## Canis lupus DIABLO (Diablo IAP-binding mitochondrial protein) [A1DZY5]

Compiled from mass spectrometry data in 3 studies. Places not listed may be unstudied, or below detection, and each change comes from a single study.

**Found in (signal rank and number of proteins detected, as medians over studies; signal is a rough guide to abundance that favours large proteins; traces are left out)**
- SI-6 cells (Canis lupus familiaris with Influenza A virus)	rank 850 of 1300 (1 study)
- MDCK cells (Canis lupus familiaris with Influenza A virus)	rank 860 of 1300 (1 study)
- endothelial colony-forming cells	rank 2400 of 7200 (1 study)

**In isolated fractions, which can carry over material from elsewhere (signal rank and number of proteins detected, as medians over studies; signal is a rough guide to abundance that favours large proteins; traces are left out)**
- ileum, mucus	rank 680 of 3100 (1 study)
- duodenum, mucus	rank 830 of 3300 (1 study)
- jejunum, mucus	rank 950 of 3500 (1 study)